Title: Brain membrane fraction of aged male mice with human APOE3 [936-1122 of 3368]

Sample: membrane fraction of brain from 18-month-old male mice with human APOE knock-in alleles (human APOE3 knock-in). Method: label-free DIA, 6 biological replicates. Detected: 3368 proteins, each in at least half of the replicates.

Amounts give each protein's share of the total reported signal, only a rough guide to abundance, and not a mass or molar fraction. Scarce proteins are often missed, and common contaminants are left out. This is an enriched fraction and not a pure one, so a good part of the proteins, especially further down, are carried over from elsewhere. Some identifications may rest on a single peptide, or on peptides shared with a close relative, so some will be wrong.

936. Acsbg1, Long-chain-fatty-acid--CoA ligase ACSBG1 [150 ppm, usual location: cytoplasm and cytoplasmic vesicle]
937. Fech, Ferrochelatase, mitochondrial [150 ppm, usual location: mitochondrion]
938. Slc1a6, Excitatory amino acid transporter 4 [150 ppm, usual location: cell membrane]
939. Cltb, Clathrin light chain B [150 ppm, usual location: cytoplasmic vesicle membrane and membrane]
940. Sh3bgrl2, SH3 domain-binding glutamic acid-rich-like protein 2 [150 ppm, usual location: nucleus]
941. Pak1, Serine/threonine-protein kinase PAK 1 [150 ppm, usual location: cytoplasm and cell junction]
942. Rpl31, Large ribosomal subunit protein eL31 [150 ppm, usual location: cytoplasm]
943. S100b, Protein S100-B [150 ppm, usual location: cytoplasm and nucleus]
944. Uqcrh, Cytochrome b-c1 complex subunit 6, mitochondrial [150 ppm, usual location: mitochondrion]
945. Pdxk, Pyridoxal kinase [150 ppm, usual location: cytoplasm and cytosol]
946. Slc6a9, Sodium- and chloride-dependent glycine transporter 1 [150 ppm, usual location: cell membrane]
947. Ptpra, Receptor-type tyrosine-protein phosphatase alpha [150 ppm, usual location: cell membrane and cell junction]
948. Stx7, Syntaxin-7 [150 ppm, usual location: early endosome membrane]
949. Cd9, CD9 antigen [150 ppm, usual location: cell membrane and membrane]
950. Celf2, CUGBP Elav-like family member 2 [150 ppm, usual location: nucleus and cytoplasm]
951. Slc25a1, Tricarboxylate transport protein, mitochondrial [150 ppm, usual location: mitochondrion]
952. Fscn1, Fascin [150 ppm, usual location: cytoplasm and cytosol]
953. Tst, Thiosulfate sulfurtransferase [150 ppm, usual location: mitochondrion]
954. Psat1, Phosphoserine aminotransferase [150 ppm]
955. Kcnq2, Potassium voltage-gated channel subfamily KQT member 2 [150 ppm, usual location: cell membrane]
956. Myh9, Myosin-9 [140 ppm, usual location: cytoplasm and cytoskeleton]
957. Mgll, Monoglyceride lipase [140 ppm, usual location: cytoplasm and cytosol]
958. Rps14, Small ribosomal subunit protein uS11 [140 ppm, usual location: cytoplasm and nucleus]
959. Tjp1, Tight junction protein 1 [140 ppm, usual location: cell membrane and cell junction]
960. Olfm1, Noelin [140 ppm, usual location: secreted and synapse]
961. Eppk1, Epiplakin [140 ppm, usual location: cytoplasm and cytoskeleton]
962. Tmx4, Thioredoxin-related transmembrane protein 4 [140 ppm, usual location: nucleus and endoplasmic reticulum]
963. Gnal, Guanine nucleotide-binding protein G(olf) subunit alpha [140 ppm, usual location: cell membrane]
964. Kcnj10, ATP-sensitive inward rectifier potassium channel 10 [140 ppm, usual location: membrane and basolateral cell membrane]
965. Hacd3, Very-long-chain (3R)-3-hydroxyacyl-CoA dehydratase 3 [140 ppm, usual location: endoplasmic reticulum]
966. Asah1, Acid ceramidase [140 ppm, usual location: lysosome and secreted]
967. Gabbr2, Gamma-aminobutyric acid type B receptor subunit 2 [140 ppm, usual location: cell membrane and postsynaptic cell membrane]
968. Hmox2, Heme oxygenase 2 [140 ppm, usual location: microsome membrane and endoplasmic reticulum]
969. Shank2, SH3 and multiple ankyrin repeat domains protein 2 [140 ppm, usual location: apical cell membrane and cytoplasm]
970. Rpl38, Large ribosomal subunit protein eL38 [140 ppm, usual location: cytoplasm]
971. Cend1, Cell cycle exit and neuronal differentiation protein 1 [140 ppm, usual location: membrane]
972. Gng3, Guanine nucleotide-binding protein G(I)/G(S)/G(O) subunit gamma-3 [140 ppm, usual location: cell membrane]
973. Lamc1, Laminin subunit gamma-1 [140 ppm, usual location: secreted and extracellular space]
974. Tbc1d10b, TBC1 domain family member 10B [140 ppm, usual location: cytoplasm]
975. Kif2a, Kinesin-like protein KIF2A [140 ppm, usual location: cytoplasm and cytoskeleton]
976. Carmil1, F-actin-uncapping protein LRRC16A [140 ppm, seen in 5 of 6, usual location: cytoplasm and cytoskeleton]
977. Pcbp1, Poly(rC)-binding protein 1 [140 ppm, usual location: nucleus and cytoplasm]
978. Prnp, Major prion protein [140 ppm, usual location: cell membrane and Golgi]
979. Gnb5, Guanine nucleotide-binding protein subunit beta-5 [140 ppm, usual location: membrane]
980. C1qb, Complement C1q subcomponent subunit B [140 ppm, usual location: secreted and cell surface]
981. Nt5dc3, 5'-nucleotidase domain-containing protein 3 [140 ppm]
982. Gpx4, Phospholipid hydroperoxide glutathione peroxidase GPX4 [140 ppm, usual location: mitochondrion and cytoplasm]
983. Cenpv, Centromere protein V [140 ppm, usual location: chromosome and centromere]
984. Praf2, PRA1 family protein 2 [140 ppm, usual location: endosome membrane]
985. Arl6ip5, PRA1 family protein 3 [140 ppm, usual location: endoplasmic reticulum and cell membrane]
986. Pkp4, Plakophilin-4 [140 ppm, usual location: cell junction and desmosome]
987. Rac3, Ras-related C3 botulinum toxin substrate 3 [140 ppm, usual location: cytoplasm and endomembrane system]
988. H3c2, Histone H3.2 [140 ppm, usual location: nucleus and chromosome]
989. Uqcr11, Cytochrome b-c1 complex subunit 10 [140 ppm, usual location: mitochondrion]
990. Atic, Bifunctional purine biosynthesis protein ATIC [140 ppm, usual location: cytoplasm and cytosol]
991. Stx6, Syntaxin-6 [140 ppm, usual location: Golgi and recycling endosome membrane]
992. Slc25a23, Mitochondrial adenyl nucleotide antiporter SLC25A23 [140 ppm, usual location: mitochondrion]
993. Ddah1, N(G),N(G)-dimethylarginine dimethylaminohydrolase 1 [140 ppm]
994. Rbm3, RNA-binding protein 3 [140 ppm, usual location: nucleus and cytoplasm]
995. Tpd52l2, Tumor protein D54 [140 ppm]
996. Rnaseh2a, Ribonuclease H2 subunit A [140 ppm, seen in 3 of 6, usual location: nucleus]
997. Opa3, Optic atrophy 3 protein homolog [140 ppm, usual location: mitochondrion]
998. Slc7a5, Large neutral amino acids transporter small subunit 1 [140 ppm, usual location: apical cell membrane and cell membrane]
999. Mtx1, Metaxin-1 [140 ppm, usual location: mitochondrion]
1000. Sh3glb2, Endophilin-B2 [140 ppm, usual location: cytoplasm]
1001. Cep170b, Centrosomal protein of 170 kDa protein B [130 ppm, usual location: cytoplasm and cytoskeleton]
1002. Shisa4, Protein shisa-4 [130 ppm, usual location: membrane]
1003. Aco1, Cytoplasmic aconitate hydratase [130 ppm, usual location: cytoplasm and cytosol]
1004. Tmx2, Thioredoxin-related transmembrane protein 2 [130 ppm, usual location: endoplasmic reticulum and mitochondrion]
1005. Scn2a, Sodium channel protein type 2 subunit alpha [130 ppm, usual location: cell membrane]
1006. Arpc5, Actin-related protein 2/3 complex subunit 5 [130 ppm, usual location: cytoplasm and cytoskeleton]
1007. Ggt7, Glutathione hydrolase 7 [130 ppm, usual location: membrane]
1008. St13, Hsc70-interacting protein [130 ppm, usual location: cytoplasm]
1009. Arfgef2, Brefeldin A-inhibited guanine nucleotide-exchange protein 2 [130 ppm, usual location: cytoplasm and membrane]
1010. Glo1, Lactoylglutathione lyase [130 ppm]
1011. Eif5a, Eukaryotic translation initiation factor 5A-1 [130 ppm, usual location: cytoplasm and nucleus]
1012. Macf1, Microtubule-actin cross-linking factor 1, isoforms 1/2/3/4 [130 ppm, usual location: cytoplasm and cytoskeleton]
1013. Prkar2a, cAMP-dependent protein kinase type II-alpha regulatory subunit [130 ppm, usual location: cytoplasm and cell membrane]
1014. Kiaa0513, Uncharacterized protein KIAA0513 [130 ppm]
1015. Pafah1b1, Platelet-activating factor acetylhydrolase IB subunit beta [130 ppm, usual location: cytoplasm and cytoskeleton]
1016. Homer3, Homer protein homolog 3 [130 ppm, usual location: cytoplasm and postsynaptic density]
1017. Psma7, Proteasome subunit alpha type-7 [130 ppm, usual location: cytoplasm and nucleus]
1018. Tlr13, Toll-like receptor 13 [130 ppm, seen in 3 of 6, usual location: endosome membrane]
1019. Mtfp1, Mitochondrial fission process protein 1 [130 ppm, usual location: mitochondrion]
1020. Sec22b, Vesicle-trafficking protein SEC22b [130 ppm, usual location: endoplasmic reticulum and Golgi]
1021. Snrpb, Small nuclear ribonucleoprotein-associated protein B [130 ppm, usual location: cytoplasm and cytosol]
1022. Rps28, Small ribosomal subunit protein eS28 [130 ppm, seen in 3 of 6, usual location: cytoplasm and cytosol]
1023. Gabrb3, Gamma-aminobutyric acid receptor subunit beta-3 [130 ppm, usual location: postsynaptic cell membrane and cell membrane]
1024. Cacnb4, Voltage-dependent L-type calcium channel subunit beta-4 [130 ppm]
1025. Hspa1a, Heat shock 70 kDa protein 1A [130 ppm, usual location: cytoplasm and nucleus]
1026. Nrcam, Neuronal cell adhesion molecule [130 ppm, usual location: cell membrane and cell projection]
1027. Syne1, Nesprin-1 [130 ppm, usual location: nucleus and cytoplasm]
1028. Vars1, Valine--tRNA ligase [130 ppm]
1029. Rogdi, Protein rogdi homolog [130 ppm, usual location: nucleus and presynapse]
1030. Pcmt1, Protein-L-isoaspartate(D-aspartate) O-methyltransferase [130 ppm, usual location: cytoplasm and cytosol]
1031. Daam1, Disheveled-associated activator of morphogenesis 1 [130 ppm, usual location: cytoplasm and cytoskeleton]
1032. Tmem126a, Transmembrane protein 126A [130 ppm, usual location: mitochondrion]
1033. Cacna2d2, Voltage-dependent calcium channel subunit alpha-2/delta-2 [130 ppm, usual location: membrane]
1034. Comtd1, Catechol O-methyltransferase domain-containing protein 1 [130 ppm, usual location: membrane]
1035. Ca4, Carbonic anhydrase 4 [130 ppm, usual location: cell membrane]
1036. Gstm5, Glutathione S-transferase Mu 5 [130 ppm, usual location: cytoplasm]
1037. Snx1, Sorting nexin-1 [130 ppm, usual location: endosome membrane and Golgi]
1038. Cacng2, Voltage-dependent calcium channel gamma-2 subunit [130 ppm, usual location: membrane and synapse]
1039. Mpc1, Mitochondrial pyruvate carrier 1 [130 ppm, usual location: mitochondrion]
1040. Otub1, Ubiquitin thioesterase OTUB1 [130 ppm, usual location: cytoplasm]
1041. Acta1, Actin, alpha skeletal muscle [130 ppm, usual location: cytoplasm and cytoskeleton]
1042. Ncl, Nucleolin [130 ppm, usual location: nucleus and nucleolus]
1043. Des, Desmin [130 ppm, usual location: cytoplasm and myofibril]
1044. Pspc1, Paraspeckle component 1 [130 ppm, usual location: nucleus and nucleolus]
1045. Mthfd1l, Monofunctional C1-tetrahydrofolate synthase, mitochondrial [130 ppm, usual location: mitochondrion]
1046. Shank1, SH3 and multiple ankyrin repeat domains protein 1 [130 ppm, usual location: cytoplasm and synapse]
1047. Psmb2, Proteasome subunit beta type-2 [130 ppm, usual location: cytoplasm and nucleus]
1048. Snrpd2, Small nuclear ribonucleoprotein Sm D2 [130 ppm, usual location: cytoplasm and cytosol]
1049. Timm22, Mitochondrial import inner membrane translocase subunit Tim22 [130 ppm, usual location: mitochondrion]
1050. Rab8b, Ras-related protein Rab-8B [130 ppm, usual location: cell membrane and cytoplasmic vesicle]
1051. Mfn2, Mitofusin-2 [130 ppm, usual location: mitochondrion]
1052. Rps8, Small ribosomal subunit protein eS8 [130 ppm, usual location: cytoplasm and membrane]
1053. Rpl18a, Large ribosomal subunit protein eL20 [130 ppm, usual location: cytoplasm]
1054. Eno3, Beta-enolase [130 ppm, seen in 4 of 6, usual location: cytoplasm]
1055. Sorbs2, Sorbin and SH3 domain-containing protein 2 [130 ppm, usual location: cytoplasm and perinuclear region]
1056. Eps15l1, Epidermal growth factor receptor substrate 15-like 1 [130 ppm, usual location: cell membrane and nucleus]
1057. Pccb, Propionyl-CoA carboxylase beta chain, mitochondrial [130 ppm, usual location: mitochondrion]
1058. Cacng3, Voltage-dependent calcium channel gamma-3 subunit [130 ppm, usual location: membrane]
1059. Rpn2, Dolichyl-diphosphooligosaccharide--protein glycosyltransferase subunit 2 [130 ppm, usual location: endoplasmic reticulum]
1060. Rpl13a, Large ribosomal subunit protein uL13 [130 ppm, usual location: cytoplasm]
1061. Anxa7, Annexin A7 [130 ppm]
1062. Abi1, Abl interactor 1 [130 ppm, usual location: cytoplasm and nucleus]
1063. Wdr7, WD repeat-containing protein 7 [130 ppm]
1064. Rgs6, Regulator of G-protein signaling 6 [130 ppm, usual location: cytoplasm and cytosol]
1065. Tmed10, Transmembrane emp24 domain-containing protein 10 [130 ppm, usual location: endoplasmic reticulum and Golgi]
1066. Psmb1, Proteasome subunit beta type-1 [130 ppm, usual location: cytoplasm and nucleus]
1067. Wasf3, Actin-binding protein WASF3 [130 ppm, usual location: cytoplasm and cytoskeleton]
1068. Ptpn5, Tyrosine-protein phosphatase non-receptor type 5 [130 ppm, usual location: endoplasmic reticulum and cytoplasm]
1069. Adgrl1, Adhesion G protein-coupled receptor L1 [130 ppm, usual location: cell membrane and cell projection]
1070. Tomm40, Mitochondrial import receptor subunit TOM40 homolog [130 ppm, usual location: mitochondrion]
1071. Rpl23, Large ribosomal subunit protein uL14 [120 ppm, usual location: cytoplasm]
1072. Rps4x, Small ribosomal subunit protein eS4 [120 ppm, usual location: cytoplasm and nucleus]
1073. Cyfip1, Cytoplasmic FMR1-interacting protein 1 [120 ppm, usual location: cytoplasm and perinuclear region]
1074. Dnajc11, DnaJ homolog subfamily C member 11 [120 ppm, usual location: mitochondrion]
1075. Elmo2, Engulfment and cell motility protein 2 [120 ppm, usual location: cytoplasm and cytosol]
1076. Rps3a, Small ribosomal subunit protein eS1 [120 ppm, usual location: cytoplasm and nucleus]
1077. Ncs1, Neuronal calcium sensor 1 [120 ppm, usual location: Golgi and postsynaptic density]
1078. Acadvl, Very long-chain specific acyl-CoA dehydrogenase, mitochondrial [120 ppm, usual location: mitochondrion]
1079. Ppt1, Palmitoyl-protein thioesterase 1 [120 ppm, usual location: lysosome and secreted]
1080. Sptb, Spectrin beta chain, erythrocytic [120 ppm, usual location: cytoplasm and cytoskeleton]
1081. Dbi, Acyl-CoA-binding protein [120 ppm, usual location: endoplasmic reticulum and Golgi]
1082. Cap2, Adenylyl cyclase-associated protein 2 [120 ppm, usual location: cell membrane]
1083. Aldh7a1, Alpha-aminoadipic semialdehyde dehydrogenase [120 ppm, usual location: cytoplasm and cytosol]
1084. Dync1li1, Cytoplasmic dynein 1 light intermediate chain 1 [120 ppm, usual location: cytoplasm and chromosome]
1085. Ccny, Cyclin-Y [120 ppm, usual location: cell membrane]
1086. Rpl3, Large ribosomal subunit protein uL3 [120 ppm, usual location: nucleus and nucleolus]
1087. Slc25a25, Mitochondrial adenyl nucleotide antiporter SLC25A25 [120 ppm, usual location: mitochondrion]
1088. Rida, 2-iminobutanoate/2-iminopropanoate deaminase [120 ppm, usual location: cytoplasm and nucleus]
1089. Pip4k2a, Phosphatidylinositol 5-phosphate 4-kinase type-2 alpha [120 ppm, usual location: cell membrane and nucleus]
1090. Them4, Acyl-coenzyme A thioesterase THEM4 [120 ppm, usual location: cell membrane and cell projection]
1091. Wdr37, WD repeat-containing protein 37 [120 ppm, usual location: cytoplasm and nucleus]
1092. Oxr1, Oxidation resistance protein 1 [120 ppm, usual location: mitochondrion and nucleus]
1093. Ak4, Adenylate kinase 4, mitochondrial [120 ppm, usual location: mitochondrion]
1094. Hapln4, Hyaluronan and proteoglycan link protein 4 [120 ppm, usual location: secreted and extracellular space]
1095. Numbl, Numb-like protein [120 ppm, usual location: cytoplasm]
1096. Adcy8, Adenylate cyclase type 8 [120 ppm, usual location: cell membrane and basolateral cell membrane]
1097. Ttc7b, Tetratricopeptide repeat protein 7B [120 ppm, usual location: cytoplasm and cytosol]
1098. Rab35, Ras-related protein Rab-35 [120 ppm, usual location: cell membrane and membrane]
1099. Cds1, Phosphatidate cytidylyltransferase 1 [120 ppm, usual location: endoplasmic reticulum]
1100. Cbr1, Carbonyl reductase [NADPH] 1 [120 ppm, usual location: cytoplasm]
1101. Sdr39u1, Epimerase family protein SDR39U1 [120 ppm]
1102. Ckmt2, Creatine kinase S-type, mitochondrial [120 ppm, usual location: mitochondrion]
1103. Rpl17, Large ribosomal subunit protein uL22 [120 ppm, usual location: cytoplasm]
1104. Cyb5r1, NADH-cytochrome b5 reductase 1 [120 ppm, usual location: membrane]
1105. Rims1, Regulating synaptic membrane exocytosis protein 1 [120 ppm, usual location: cell membrane and synapse]
1106. Arhgef2, Rho guanine nucleotide exchange factor 2 [120 ppm, usual location: cytoplasm and cytoskeleton]
1107. Lactb, Serine beta-lactamase-like protein LACTB, mitochondrial [120 ppm, usual location: mitochondrion]
1108. Srsf10, Serine/arginine-rich splicing factor 10 [120 ppm, usual location: nucleus]
1109. Stxbp3, Syntaxin-binding protein 3 [120 ppm, usual location: cytoplasm and cytosol]
1110. P4hb, Protein disulfide-isomerase [120 ppm, usual location: endoplasmic reticulum and melanosome]
1111. Dlg3, Disks large homolog 3 [120 ppm]
1112. Lynx1, Ly-6/neurotoxin-like protein 1 [120 ppm, usual location: cell membrane and cell projection]
1113. Slc27a4, Long-chain fatty acid transport protein 4 [120 ppm, usual location: endoplasmic reticulum]
1114. H1-1, Histone H1.1 [120 ppm, usual location: nucleus and chromosome]
1115. Tra2b, Transformer-2 protein homolog beta [120 ppm, usual location: nucleus]
1116. Sar1a, Small COPII coat GTPase SAR1A [120 ppm, usual location: endoplasmic reticulum and Golgi]
1117. Dctn1, Dynactin subunit 1 [120 ppm, usual location: cytoplasm and cytoskeleton]
1118. Rbm14, RNA-binding protein 14 [120 ppm, usual location: nucleus and nucleolus]
1119. Cd82, CD82 antigen [120 ppm, usual location: cell membrane and cytoplasmic vesicle]
1120. Vps26b, Vacuolar protein sorting-associated protein 26B [120 ppm, usual location: cytoplasm and membrane]
1121. Hsd17b11, Estradiol 17-beta-dehydrogenase 11 [120 ppm, usual location: endoplasmic reticulum and lipid droplet]
1122. Vps16, Vacuolar protein sorting-associated protein 16 homolog [120 ppm, usual location: late endosome membrane and lysosome]